== Noct Nocturnin, Mus musculus ==

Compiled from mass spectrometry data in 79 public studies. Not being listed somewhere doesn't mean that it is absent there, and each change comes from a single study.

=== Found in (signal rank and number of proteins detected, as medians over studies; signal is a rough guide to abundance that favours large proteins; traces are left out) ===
- MIN6 cells  #250 of 8300 (1 study)
- brown adipose tissue  #2800 of 7900 (1 study)
- adipose tissue  #3000 of 6500 (1 study)
- hippocampal neurons  #3500 of 8000 (1 study)
- brain  #3500 of 7500 (7 studies, 1200 to 5600)
- embryonic stem cells  #3100 of 5600 (13 studies, middle half 2900 to 3400)
- corpus callosum  #2900 of 4500 (1 study)
- prefrontal cortex  #3500 of 6200 (1 study)
- Neuro-2a cells  #3800 of 7200 (2 studies, 3500 to 4100)
- MII oocytes  #3200 of 5200 (2 studies, 3200 to 3300)
- hippocampus  #3700 of 6600 (10 studies, middle half 3100 to 4300)
- subcutaneous adipose tissue  #4400 of 8700 (1 study)
- mIMCD3 cells  #3600 of 5400 (1 study)
- hepatocytes  #4300 of 7700 (2 studies, 4000 to 4600)
- striatum  #4300 of 7800 (3 studies, 3600 to 4500)
- visceral adipose tissue  #4600 of 8700 (1 study)
- thalamus  #4700 of 8800 (1 study)
- nucleus accumbens  #3700 of 5400 (1 study)
- hypothalamus  #4200 of 6700 (2 studies, 4200 to 4300)
- CD8+ T cells  #4500 of 7300 (2 studies, 4000 to 5000)
- embryonic fibroblasts  #4800 of 7700 (5 studies, 3600 to 5900)
- podocytes  #4800 of 7400 (1 study)
- cerebral cortex  #4600 of 6800 (3 studies, 3300 to 4800)
- pancreatic islets  #5500 of 8500 (2 studies, 5200 to 5800)
- primary neurons  #6400 of 9200 (1 study)

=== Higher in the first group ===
- primary CD4+ T cells from mice transduced with an empty vector; CD3/CD28 activation for 24 h vs non-stimulated, empty vector: 1.5x (n=4)
- primary CD4+ T cells from mice transduced with an empty vector; CD3/CD28 activation for 48 h vs non-stimulated, empty vector: 1.8x (n=4)
- CD8+ T cells from wild-type mice; CD3/CD28 stimulation for 48 h vs not stimulated, Foxk1 knockout: 2.2x (n=4)
- mouse embryonic fibroblasts and early iPSC colonies during reprogramming with Yamanaka factors; CYLD-deficient vs wild-type, day 3 of reprogramming: 1.8x (n=3)
- mouse embryonic fibroblasts and early iPSC colonies during reprogramming with Yamanaka factors; CYLD-deficient vs wild-type, day 4 of reprogramming: 1.6x (n=3)
- immortalized mouse embryonic fibroblasts; Clpp knockout vs control, both with non-targeting siRNA: 2x (n=3)
- immortalized mouse embryonic fibroblasts; Lonp1 siRNA knockdown (48 h) vs non-targeting siRNA: 1.6x (n=3)
- immortalized mouse embryonic fibroblasts; Clpp knockout plus Lonp1 knockdown vs control: 2.4x (n=3)
- mouse embryonic fibroblasts; CLPP siRNA vs control, both treated with 1.5 mM IMT for 48 h: 1.5x (n=4)
- mouse embryonic stem cells (E14TG2a) differentiated towards epiblast-like cells; 24 h of epiblast-like cell induction vs untreated: 4.7x (n=4)
- mouse embryonic stem cells (E14TG2a) differentiated towards epiblast-like cells; 48 h of epiblast-like cell induction vs untreated: 4.1x (n=4)
- mouse E14Tg2a embryonic stem cells; serum/LIF steady state vs 2iL ground state: 4.5x (n=3)
- mouse E14Tg2a embryonic stem cells; epiblast-like stem cells (72 h) vs 2iL ground state: 2.9x (n=3)
- mouse E14Tg2a embryonic stem cells; 2iL to serum/LIF for 1 day vs 2iL: 13x (n=3)
- mouse E14Tg2a embryonic stem cells; 2iL to serum/LIF for 3 days vs 2iL: 3.4x (n=3)
- mouse E14Tg2a embryonic stem cells; 2iL to serum/LIF for 7 days vs 2iL: 4.1x (n=3)
- liver of mice; Coasy ASO vs control ASO, both on CDAHFD: 1.8x (n=6)
- liver of mice; liver-specific Lonp1 knockout vs wild type: 2.7x (n=3)
- sorted male germ cells from mouse testis; zygotene vs leptotene spermatocytes: quantified only in Zygotene (n=3)
- subcutaneous white adipose tissue of male C57BL/6J mice; cold (5 °C) vs thermoneutral (30 °C), 3 weeks: 2x (n=5)

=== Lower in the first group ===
- membrane fraction of bone marrow cells from INR leukemic mice co-cultured with bone marrow endothelial cells; Compound 27 Elovl1 inhibitor (7 days) vs vehicle: 1.6x (n=3)
- EpCAM+ colonic epithelial cells sorted from distal colon of C57BL/6 mice; wild-type C. rodentium-attached cells (6 dpi) vs uninfected: 5.5x (n=3)
- EpCAM+ colonic epithelial cells sorted from distal colon of C57BL/6 mice; CRM12 C. rodentium-attached cells (6 dpi) vs uninfected: 3.9x (n=3)
- 46C mouse embryonic stem cells; 2i + LIF medium vs serum + LIF medium: 2.2x (n=2)
- mouse embryonic stem cell-derived gastruloids; 48 h vs 0 h: 2.1x (n=3)
- mouse embryonic stem cell-derived gastruloids; 72 h vs 0 h: 2.1x (n=3)
- mouse embryonic stem cell-derived gastruloids; 96 h vs 0 h: quantified only in 0 h (n=3)
- mouse embryonic stem cell-derived gastruloids; 120 h vs 0 h: quantified only in 0 h (n=3)
- intestinal epithelial cells isolated from the colon of mice; wild-type Citrobacter rodentium infection vs uninfected: 1.6x (n=2)
- liver of mice; CDAHFD vs regular chow: 1.8x (n=6)
- sorted male germ cells from mouse testis; round spermatids vs late diplotene spermatocytes: 1.8x (n=3)

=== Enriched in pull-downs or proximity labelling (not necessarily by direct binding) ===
- co-immunoprecipitations from mouse N2A cells expressing HA-tagged human SFPQ variants or empty vector; wild-type SFPQ pull-down vs empty vector, both under oxidative stress: 2.3x (n=4)

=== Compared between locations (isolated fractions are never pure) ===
- Mus musculus; cerebellum vs frontal cortex: 1.9x lower (n=8)